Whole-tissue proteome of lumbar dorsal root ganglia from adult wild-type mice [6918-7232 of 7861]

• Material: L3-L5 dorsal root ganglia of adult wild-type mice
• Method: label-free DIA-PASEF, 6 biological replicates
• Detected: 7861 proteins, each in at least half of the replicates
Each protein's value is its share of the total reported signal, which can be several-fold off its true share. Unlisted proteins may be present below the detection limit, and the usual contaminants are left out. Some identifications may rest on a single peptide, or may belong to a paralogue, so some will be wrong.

Fam241a (Uncharacterized protein FAM241A): 7.4 ppm, detected in 5 of 6; Zfp292 (Zinc finger protein 292): 7.4 ppm; Trub1 (Pseudouridylate synthase TRUB1): 7.4 ppm; Pknox2 (Homeobox protein PKNOX2): 7.4 ppm; Nudt6 (Nucleoside diphosphate-linked moiety X motif 6): 7.4 ppm; Stambpl1 (AMSH-like protease): 7.4 ppm; Sike1 (Suppressor of IKBKE 1): 7.4 ppm, detected in 5 of 6; Grb10 (Growth factor receptor-bound protein 10): 7.4 ppm; Faxc (Failed axon connections homolog): 7.4 ppm; Slc38a1 (Sodium-coupled neutral amino acid symporter 1): 7.4 ppm, detected in 5 of 6; Sephs2 (Selenide, water dikinase 2): 7.4 ppm; Atg13 (Autophagy-related protein 13): 7.4 ppm; Psmg4 (Proteasome assembly chaperone 4): 7.4 ppm; Kctd6 (BTB/POZ domain-containing protein KCTD6): 7.4 ppm, detected in 5 of 6; Rassf8 (Ras association domain-containing protein 8): 7.4 ppm; Papss2 (Bifunctional 3'-phosphoadenosine 5'-phosphosulfate synthase 2): 7.4 ppm; Sap30bp (SAP30-binding protein): 7.4 ppm; Nfkbib (NF-kappa-B inhibitor beta): 7.3 ppm; Mtrf1l (Peptide chain release factor 1-like, mitochondrial): 7.3 ppm; Fkrp (Ribitol 5-phosphate transferase FKRP): 7.3 ppm, detected in 5 of 6; Zscan26 (Zinc finger and SCAN domain-containing protein 26): 7.3 ppm, detected in 5 of 6.
Eva1b (Protein eva-1 homolog B): 7.3 ppm, detected in 5 of 6; Adgra2 (Adhesion G protein-coupled receptor A2): 7.3 ppm, detected in 5 of 6; Irf2bp2 (Interferon regulatory factor 2-binding protein 2): 7.3 ppm; Paqr5 (Membrane progestin receptor gamma): 7.3 ppm, detected in 5 of 6; Wipf3 (WAS/WASL-interacting protein family member 3): 7.3 ppm; Pus7l (Pseudouridylate synthase PUS7L): 7.3 ppm, detected in 4 of 6; Fez2 (Fasciculation and elongation protein zeta-2): 7.3 ppm, detected in 5 of 6; Nle1 (Notchless protein homolog 1): 7.3 ppm; Clmn (Calmin): 7.3 ppm; Wdr19 (WD repeat-containing protein 19): 7.3 ppm; Dph6 (Diphthine--ammonia ligase): 7.3 ppm; Cdc42ep2 (Cdc42 effector protein 2): 7.3 ppm; Bcl10 (B-cell lymphoma/leukemia 10): 7.3 ppm, detected in 5 of 6; Tmem237 (Transmembrane protein 237): 7.3 ppm; Tpbgl (Trophoblast glycoprotein-like): 7.3 ppm; Vsig10 (V-set and immunoglobulin domain-containing protein 10): 7.3 ppm; Apob (Apolipoprotein B-100): 7.3 ppm; Slc20a1 (Sodium-dependent phosphate transporter 1): 7.3 ppm, detected in 5 of 6; Tmem100 (Transmembrane protein 100): 7.3 ppm; Crybb1 (Beta-crystallin B1): 7.3 ppm; Tbc1d20 (TBC1 domain family member 20): 7.3 ppm.
Pclo (Protein piccolo): 7.3 ppm; Slc7a6 (Y+L amino acid transporter 2): 7.2 ppm, detected in 5 of 6; Ep400 (E1A-binding protein p400): 7.2 ppm; Myo1g (Unconventional myosin-Ig): 7.2 ppm, detected in 5 of 6; Cys1 (Cystin-1): 7.2 ppm; Zhx1 (Zinc fingers and homeoboxes protein 1): 7.2 ppm; Cfp (Properdin): 7.2 ppm; Dhrs3 (Short-chain dehydrogenase/reductase 3): 7.2 ppm, detected in 4 of 6; Cmss1 (Protein CMSS1): 7.2 ppm, detected in 5 of 6; Smcr8 (Guanine nucleotide exchange protein SMCR8): 7.2 ppm; Mill2 (MHC class I-like protein MILL2): 7.2 ppm, detected in 5 of 6; Setd2 (Histone-lysine N-methyltransferase SETD2): 7.2 ppm, detected in 5 of 6; Ctu1 (Cytoplasmic tRNA 2-thiolation protein 1): 7.2 ppm, detected in 5 of 6; Tmem164 (Transmembrane protein 164): 7.2 ppm, detected in 5 of 6; Radil (Ras-associating and dilute domain-containing protein): 7.2 ppm; Znf346 (Zinc finger protein 346): 7.2 ppm, detected in 5 of 6; Tnk2 (Activated CDC42 kinase 1): 7.2 ppm; Tab2 (TGF-beta-activated kinase 1 and MAP3K7-binding protein 2): 7.2 ppm; Pdcd2l (Programmed cell death protein 2-like): 7.1 ppm, detected in 5 of 6; Zmynd11 (Zinc finger MYND domain-containing protein 11): 7.1 ppm; Adcy5 (Adenylate cyclase type 5): 7.1 ppm.
Dgka (Diacylglycerol kinase alpha): 7.1 ppm; Tmem161b (Transmembrane protein 161B): 7.1 ppm, detected in 4 of 6; Rpusd4 (Pseudouridylate synthase RPUSD4, mitochondrial): 7.1 ppm; Cdk13 (Cyclin-dependent kinase 13): 7.1 ppm, detected in 5 of 6; Rnf11 (RING finger protein 11): 7.1 ppm, detected in 5 of 6; Echdc3 (Enoyl-CoA hydratase domain-containing protein 3, mitochondrial): 7.1 ppm, detected in 5 of 6; Tnks (Poly [ADP-ribose] polymerase tankyrase-1): 7.1 ppm; Nsmaf (Protein FAN): 7.1 ppm; Lama3 (Laminin subunit alpha-3): 7.1 ppm; Nova1 (RNA-binding protein Nova-1): 7.1 ppm; Fchsd1 (F-BAR and double SH3 domains protein 1): 7.1 ppm; Setd1a (Histone-lysine N-methyltransferase SETD1A): 7.1 ppm; Col8a1 (Collagen alpha-1(VIII) chain): 7.1 ppm; Prkrip1 (PRKR-interacting protein 1): 7.1 ppm, detected in 5 of 6; Nr2c2ap (Nuclear receptor 2C2-associated protein): 7.1 ppm; Ddx28 (Probable ATP-dependent RNA helicase DDX28): 7.1 ppm; Cgrrf1 (Cell growth regulator with RING finger domain protein 1): 7.1 ppm; Polr3g (DNA-directed RNA polymerase III subunit RPC7): 7.1 ppm, detected in 5 of 6; Gng11 (Guanine nucleotide-binding protein G(I)/G(S)/G(O) subunit gamma-11): 7.1 ppm, detected in 4 of 6; Cdkn2c (Cyclin-dependent kinase 4 inhibitor C): 7.1 ppm; Chd8 (Chromodomain-helicase-DNA-binding protein 8): 7 ppm.
Fadd (FAS-associated death domain protein): 7 ppm; Thrsp (Thyroid hormone-inducible hepatic protein): 7 ppm, detected in 5 of 6; Tmub2 (Transmembrane and ubiquitin-like domain-containing protein 2): 7 ppm; Ubn2 (Ubinuclein-2): 7 ppm, detected in 5 of 6; Celsr3 (Cadherin EGF LAG seven-pass G-type receptor 3): 7 ppm; Ttc39a (Tetratricopeptide repeat protein 39A): 7 ppm, detected in 5 of 6; Wwc2 (Protein WWC2): 7 ppm, detected in 5 of 6; Rcan2 (Calcipressin-2): 7 ppm, detected in 5 of 6; Arhgap18 (Rho GTPase-activating protein 18): 7 ppm; Trim35 (E3 ubiquitin-protein ligase TRIM35): 7 ppm; Ubr7 (Putative E3 ubiquitin-protein ligase UBR7): 7 ppm; Slc6a9 (Sodium- and chloride-dependent glycine transporter 1): 7 ppm; Kdm2a (Lysine-specific demethylase 2A): 7 ppm; Yeats4 (YEATS domain-containing protein 4): 6.9 ppm; Cyb5r4 (Cytochrome b5 reductase 4): 6.9 ppm; Ireb2 (Iron-responsive element-binding protein 2): 6.9 ppm; Pbxip1 (Pre-B-cell leukemia transcription factor-interacting protein 1): 6.9 ppm; Tprkb (EKC/KEOPS complex subunit Tprkb): 6.9 ppm; Leng8 (Leukocyte receptor cluster member 8 homolog): 6.9 ppm; Ankrd28 (Serine/threonine-protein phosphatase 6 regulatory ankyrin repeat subunit A): 6.9 ppm; B3gnt8 (UDP-GlcNAc:betaGal beta-1,3-N-acetylglucosaminyltransferase 8): 6.9 ppm.
Carnmt1 (Carnosine N-methyltransferase): 6.9 ppm; Angpt2 (Angiopoietin-2): 6.9 ppm; Rgs4 (Regulator of G-protein signaling 4): 6.9 ppm, detected in 5 of 6; Spata2 (Spermatogenesis-associated protein 2): 6.9 ppm; Tyw1 (S-adenosyl-L-methionine-dependent tRNA 4-demethylwyosine synthase TYW1): 6.9 ppm; Cdh15 (Cadherin-15): 6.9 ppm; Fbxo10 (F-box only protein 10): 6.9 ppm; Homer2 (Homer protein homolog 2): 6.9 ppm; Ltbp3 (Latent-transforming growth factor beta-binding protein 3): 6.9 ppm; Aldh1a3 (Retinaldehyde dehydrogenase 3): 6.9 ppm; Arhgap22 (Rho GTPase-activating protein 22): 6.9 ppm; Msrb3 (Methionine-R-sulfoxide reductase B3, mitochondrial): 6.9 ppm, detected in 4 of 6; Pomt1 (Protein O-mannosyl-transferase 1): 6.9 ppm, detected in 5 of 6; Mlh1 (DNA mismatch repair protein Mlh1): 6.9 ppm; Eif4e3 (Eukaryotic translation initiation factor 4E type 3): 6.8 ppm; Slc8a3 (Sodium/calcium exchanger 3): 6.8 ppm; Aptx (Aprataxin): 6.8 ppm; Tmem176a (Transmembrane protein 176A): 6.8 ppm, detected in 5 of 6; Triml1 (Probable E3 ubiquitin-protein ligase TRIML1): 6.8 ppm, detected in 4 of 6; Myl6b (Myosin light chain 6B): 6.8 ppm, detected in 5 of 6; Ano3 (Anoctamin-3): 6.8 ppm.
Selenok (Selenoprotein K): 6.8 ppm, detected in 4 of 6; Ccnt2 (Cyclin-T2): 6.8 ppm; Cyp4f14 (Leukotriene-B4 omega-hydroxylase 3): 6.8 ppm; Loxl1 (Lysyl oxidase homolog 1): 6.7 ppm, detected in 4 of 6; Smad9 (Mothers against decapentaplegic homolog 9): 6.7 ppm; Mcmbp (Mini-chromosome maintenance complex-binding protein): 6.7 ppm; Myo10 (Unconventional myosin-X): 6.7 ppm; Vcpkmt (Protein N-lysine methyltransferase METTL21D): 6.7 ppm, detected in 4 of 6; Znf800 (Zinc finger protein 800): 6.7 ppm; Yrdc (Threonylcarbamoyl-AMP synthase): 6.7 ppm, detected in 5 of 6; Kcnip2 (A-type potassium channel modulatory protein KCNIP2): 6.7 ppm, detected in 5 of 6; Sp100 (Nuclear autoantigen Sp-100): 6.7 ppm, detected in 5 of 6; S1pr2 (Sphingosine 1-phosphate receptor 2): 6.7 ppm, detected in 4 of 6; Mrps17 (Small ribosomal subunit protein uS17m): 6.7 ppm, detected in 5 of 6; Adcy2 (Adenylate cyclase type 2): 6.7 ppm; Fzr1 (Fizzy-related protein homolog): 6.7 ppm; Ifngr1 (Interferon gamma receptor 1): 6.7 ppm, detected in 5 of 6; Pacc1 (Proton-activated chloride channel): 6.7 ppm; Ryr3 (Ryanodine receptor 3): 6.7 ppm; Senp7 (Sentrin-specific protease 7): 6.7 ppm; Tmem147 (BOS complex subunit TMEM147): 6.7 ppm, detected in 5 of 6.
Dolk (Dolichol kinase): 6.7 ppm; Gtdc1 (tRNA-queuosine alpha-mannosyltransferase): 6.6 ppm; Kcnab3 (Voltage-gated potassium channel subunit beta-3): 6.6 ppm; Btbd9 (BTB/POZ domain-containing protein 9): 6.6 ppm, detected in 5 of 6; Rnf141 (RING finger protein 141): 6.6 ppm; Dnal1 (Dynein axonemal light chain 1): 6.6 ppm; Arhgef4 (Rho guanine nucleotide exchange factor 4): 6.6 ppm; Pbx2 (Pre-B-cell leukemia transcription factor 2): 6.6 ppm, detected in 5 of 6; Rpain (RPA-interacting protein): 6.6 ppm; Mast4 (Microtubule-associated serine/threonine-protein kinase 4): 6.6 ppm, detected in 4 of 6; Ggnbp2 (Gametogenetin-binding protein 2): 6.6 ppm; Glrb (Glycine receptor subunit beta): 6.6 ppm; Alkbh5 (RNA demethylase ALKBH5): 6.6 ppm; Ppcdc (Phosphopantothenoylcysteine decarboxylase): 6.6 ppm; Tafa2 (Chemokine-like protein TAFA-2): 6.6 ppm, detected in 4 of 6; Urm1 (Ubiquitin-related modifier 1): 6.6 ppm, detected in 4 of 6; Cetn3 (Centrin-3): 6.6 ppm; Npm3 (Nucleoplasmin-3): 6.6 ppm, detected in 4 of 6; Plce1 (1-phosphatidylinositol 4,5-bisphosphate phosphodiesterase epsilon-1): 6.5 ppm; Rnaseh1 (Ribonuclease H1): 6.5 ppm, detected in 5 of 6; Slc6a2 (Sodium-dependent noradrenaline transporter): 6.5 ppm, detected in 5 of 6.
Klhl29 (Kelch-like protein 29): 6.5 ppm; Phospho2 (Pyridoxal phosphate phosphatase PHOSPHO2): 6.5 ppm, detected in 4 of 6; Pik3cb (Phosphatidylinositol 4,5-bisphosphate 3-kinase catalytic subunit beta isoform): 6.5 ppm; Mcm2 (DNA replication licensing factor MCM2): 6.5 ppm; Szrd1 (SUZ RNA-binding domain-containing): 6.5 ppm, detected in 5 of 6; Il31ra (Interleukin-31 receptor subunit alpha): 6.5 ppm, detected in 5 of 6; Atg14 (Beclin 1-associated autophagy-related key regulator): 6.5 ppm; Siah1a (E3 ubiquitin-protein ligase SIAH1A): 6.5 ppm, detected in 5 of 6; Slc35b1 (Solute carrier family 35 member B1): 6.5 ppm; Cbx6 (Chromobox protein homolog 6): 6.5 ppm; Il10rb (Interleukin-10 receptor subunit beta): 6.5 ppm; Fbxl17 (F-box/LRR-repeat protein 17): 6.5 ppm, detected in 3 of 6; Prpf18 (Pre-mRNA-splicing factor 18): 6.5 ppm, detected in 5 of 6; Rbm34 (RNA-binding protein 34): 6.5 ppm, detected in 5 of 6; Dync2i2 (Cytoplasmic dynein 2 intermediate chain 2): 6.5 ppm; Ifit2 (Interferon-induced protein with tetratricopeptide repeats 2): 6.5 ppm; Dnajc30 (DnaJ homolog subfamily C member 30, mitochondrial): 6.4 ppm; Vstm2l (V-set and transmembrane domain-containing protein 2-like protein): 6.4 ppm; Tbxa2r (Thromboxane A2 receptor): 6.4 ppm, detected in 5 of 6; Dner (Delta and Notch-like epidermal growth factor-related receptor): 6.4 ppm; Slc43a2 (Large neutral amino acids transporter small subunit 4): 6.4 ppm.
Adcy6 (Adenylate cyclase type 6): 6.4 ppm; Dmbt1 (Scavenger receptor cysteine-rich domain-containing protein DMBT1): 6.4 ppm, detected in 5 of 6; Hltf (Helicase-like transcription factor): 6.4 ppm; Asphd1 (Aspartate beta-hydroxylase domain-containing protein 1): 6.4 ppm; Ptov1 (Prostate tumor-overexpressed gene 1 protein homolog): 6.4 ppm; Cacna2d3 (Voltage-dependent calcium channel subunit alpha-2/delta-3): 6.4 ppm; Pde10a (cAMP and cAMP-inhibited cGMP 3',5'-cyclic phosphodiesterase 10A): 6.4 ppm, detected in 5 of 6; Frmpd4 (FERM and PDZ domain-containing protein 4): 6.4 ppm; Szt2 (KICSTOR complex protein SZT2): 6.4 ppm; Dlgap1 (Disks large-associated protein 1): 6.4 ppm; Myh8 (Myosin-8): 6.4 ppm, detected in 3 of 6; Rbm19 (Probable RNA-binding protein 19): 6.4 ppm; Nrxn3: 6.4 ppm; Gorab (RAB6-interacting golgin): 6.4 ppm, detected in 5 of 6; Ints8 (Integrator complex subunit 8): 6.4 ppm, detected in 5 of 6; Mid2 (Probable E3 ubiquitin-protein ligase MID2): 6.4 ppm; Ubxn2a (UBX domain-containing protein 2A): 6.4 ppm; Lrrc41 (Leucine-rich repeat-containing protein 41): 6.4 ppm; Clec11a (C-type lectin domain family 11 member A): 6.4 ppm; Kcnq2 (Potassium voltage-gated channel subfamily KQT member 2): 6.4 ppm; Efcab14 (EF-hand calcium-binding domain-containing protein 14): 6.4 ppm.
Ptpn3 (Tyrosine-protein phosphatase non-receptor type 3): 6.4 ppm; Pik3ip1 (Phosphoinositide-3-kinase-interacting protein 1): 6.4 ppm; Cdkl4 (Cyclin-dependent kinase-like 4): 6.3 ppm, detected in 5 of 6; Itm2a (Integral membrane protein 2A): 6.3 ppm, detected in 5 of 6; Cry2 (Cryptochrome-2): 6.3 ppm; B9d2 (B9 domain-containing protein 2): 6.3 ppm, detected in 5 of 6; Obsl1 (Obscurin-like protein 1): 6.3 ppm, detected in 5 of 6; Cmklr1 (Chemerin-like receptor 1): 6.3 ppm, detected in 5 of 6; Map3k6 (Mitogen-activated protein kinase kinase kinase 6): 6.3 ppm, detected in 4 of 6; Trpm7 (Transient receptor potential cation channel subfamily M member 7): 6.3 ppm, detected in 3 of 6; Kcnmb1 (Calcium-activated potassium channel subunit beta-1): 6.3 ppm; Ttc8 (Tetratricopeptide repeat protein 8): 6.3 ppm, detected in 5 of 6; Cthrc1 (Collagen triple helix repeat-containing protein 1): 6.3 ppm, detected in 5 of 6; Tango6 (Transport and Golgi organization protein 6 homolog): 6.3 ppm; Snx30 (Sorting nexin-30): 6.3 ppm, detected in 5 of 6; Syf2 (Pre-mRNA-splicing factor SYF2): 6.3 ppm, detected in 4 of 6; Rps19bp1 (Active regulator of SIRT1): 6.3 ppm; Ntan1 (Protein N-terminal asparagine amidohydrolase): 6.3 ppm; Zhx3 (Zinc fingers and homeoboxes protein 3): 6.3 ppm, detected in 5 of 6; Ankrd49 (Ankyrin repeat domain-containing protein 49): 6.3 ppm; Mup11/Mup17/Mup18/… (Major urinary protein 11): 6.2 ppm.
Rrp7a (Ribosomal RNA-processing protein 7 homolog A): 6.2 ppm; Snx33 (Sorting nexin-33): 6.2 ppm; Dock2 (Dedicator of cytokinesis protein 2): 6.2 ppm; Plek (Pleckstrin): 6.2 ppm; Ablim3 (Actin-binding LIM protein 3): 6.2 ppm; Erbb2 (Receptor tyrosine-protein kinase erbB-2): 6.2 ppm; Asic1 (Acid-sensing ion channel 1): 6.2 ppm; Klhl20 (Kelch-like protein 20): 6.2 ppm, detected in 5 of 6; Lcat (Phosphatidylcholine-sterol acyltransferase): 6.2 ppm; Antxr1 (Anthrax toxin receptor 1): 6.2 ppm, detected in 5 of 6; Hgfac (Hepatocyte growth factor activator serine protease): 6.2 ppm, detected in 5 of 6; Adamtsl4 (ADAMTS-like protein 4): 6.2 ppm; Nfix (Nuclear factor 1 X-type): 6.2 ppm, detected in 3 of 6; Uhrf2 (E3 ubiquitin-protein ligase UHRF2): 6.2 ppm; Atf7 (Cyclic AMP-dependent transcription factor ATF-7): 6.2 ppm; Rchy1 (RING finger and CHY zinc finger domain-containing protein 1): 6.2 ppm; Asb3 (Ankyrin repeat and SOCS box protein 3): 6.2 ppm; Grin1 (Glutamate receptor ionotropic, NMDA 1): 6.2 ppm; Rce1 (CAAX prenyl protease 2): 6.2 ppm, detected in 5 of 6; Clic6 (Chloride intracellular channel protein 6): 6.2 ppm; Pld4 (5'-3' exonuclease PLD4): 6.2 ppm.
Hcn4 (Potassium/sodium hyperpolarization-activated cyclic nucleotide-gated channel 4): 6.2 ppm; Ints2 (Integrator complex subunit 2): 6.2 ppm; Trim13 (E3 ubiquitin-protein ligase TRIM13): 6.1 ppm; Rsrc2 (Arginine/serine-rich coiled-coil protein 2): 6.1 ppm, detected in 5 of 6; Ppp1r14c (Protein phosphatase 1 regulatory subunit 14C): 6.1 ppm, detected in 5 of 6; Evc (EvC complex member EVC): 6.1 ppm; Tada1 (Transcriptional adapter 1): 6.1 ppm; Epg5 (Ectopic P granules protein 5 homolog): 6.1 ppm; Arap2 (Arf-GAP with Rho-GAP domain, ANK repeat and PH domain-containing protein 2): 6.1 ppm, detected in 5 of 6; Tfe3 (Transcription factor E3): 6 ppm; Kat8 (Histone acetyltransferase KAT8): 6 ppm; Clec2d (C-type lectin domain family 2 member D): 6 ppm; Fra10ac1 (Protein FRA10AC1 homolog): 6 ppm, detected in 4 of 6; Nt5dc1 (5'-nucleotidase domain-containing protein 1): 6 ppm; Actr5 (Actin-related protein 5): 6 ppm, detected in 5 of 6; Dlc1 (Rho GTPase-activating protein 7): 6 ppm; Nsd3 (Histone-lysine N-methyltransferase NSD3): 6 ppm; Lyrm7 (Complex III assembly factor LYRM7): 6 ppm; Scaf1 (Splicing factor, arginine/serine-rich 19): 6 ppm; Brms1l (Breast cancer metastasis-suppressor 1-like protein): 6 ppm, detected in 5 of 6; Chml (Rab proteins geranylgeranyltransferase component A 2): 6 ppm.
Csmd1 (CUB and sushi domain-containing protein 1): 6 ppm, detected in 5 of 6; Tmem256 (Transmembrane protein 256): 6 ppm, detected in 4 of 6; Sema4c (Semaphorin-4C): 6 ppm, detected in 5 of 6; Sema6d (Semaphorin-6D): 6 ppm, detected in 5 of 6; Itpkc (Inositol-trisphosphate 3-kinase C): 6 ppm; Glyctk (Glycerate kinase): 6 ppm, detected in 5 of 6; Mttp (Microsomal triglyceride transfer protein large subunit): 6 ppm; Ehmt1 (Histone-lysine N-methyltransferase EHMT1): 6 ppm; Pomt2 (Protein O-mannosyl-transferase 2): 6 ppm; Pik3ap1 (Phosphoinositide 3-kinase adapter protein 1): 6 ppm; Ints5 (Integrator complex subunit 5): 6 ppm; Synpo2 (Synaptopodin-2): 6 ppm; Nip7 (60S ribosome subunit biogenesis protein NIP7 homolog): 5.9 ppm, detected in 5 of 6; Fbxo28 (F-box only protein 28): 5.9 ppm; Zfyve26 (Zinc finger FYVE domain-containing protein 26): 5.9 ppm; Tead1 (Transcriptional enhancer factor TEF-1): 5.9 ppm, detected in 5 of 6; Mcfd2 (Multiple coagulation factor deficiency protein 2 homolog): 5.9 ppm, detected in 3 of 6; Lrrc20 (Leucine-rich repeat-containing protein 20): 5.9 ppm, detected in 4 of 6; Bak1 (Bcl-2 homologous antagonist/killer): 5.9 ppm, detected in 5 of 6; Ctdspl2 (CTD small phosphatase-like protein 2): 5.9 ppm; Fbxl8 (F-box/LRR-repeat protein 8): 5.9 ppm.
Mphosph8 (M-phase phosphoprotein 8): 5.9 ppm; Dipk1a (Divergent protein kinase domain 1A): 5.9 ppm; Epx (Eosinophil peroxidase): 5.9 ppm; Syde1 (Rho GTPase-activating protein SYDE1): 5.9 ppm; Necab2 (N-terminal EF-hand calcium-binding protein 2): 5.9 ppm; Rlim (E3 ubiquitin-protein ligase RLIM): 5.9 ppm; Rab11fip2 (Rab11 family-interacting protein 2): 5.9 ppm; Nagpa (N-acetylglucosamine-1-phosphodiester alpha-N-acetylglucosaminidase): 5.9 ppm, detected in 4 of 6; Prr14 (Proline-rich protein 14): 5.9 ppm, detected in 5 of 6; Ralgapa2 (Ral GTPase-activating protein subunit alpha-2): 5.9 ppm; Rybp (RING1 and YY1-binding protein): 5.8 ppm; Ogfrl1 (Opioid growth factor receptor-like protein 1): 5.8 ppm; Mrpl57 (Large ribosomal subunit protein mL63): 5.8 ppm, detected in 4 of 6; Fam76a (Protein FAM76A): 5.8 ppm, detected in 5 of 6; Nek4 (Serine/threonine-protein kinase Nek4): 5.8 ppm; Zfp37 (Zinc finger protein 37): 5.8 ppm; Cdadc1 (Cytidine and dCMP deaminase domain-containing protein 1): 5.8 ppm, detected in 5 of 6; Pyhin1 (Pyrin and HIN domain-containing protein 1): 5.8 ppm; Atxn1 (Ataxin-1): 5.8 ppm; Lin7b (Protein lin-7 homolog B): 5.8 ppm, detected in 3 of 6; Galnt7 (N-acetylgalactosaminyltransferase 7): 5.8 ppm.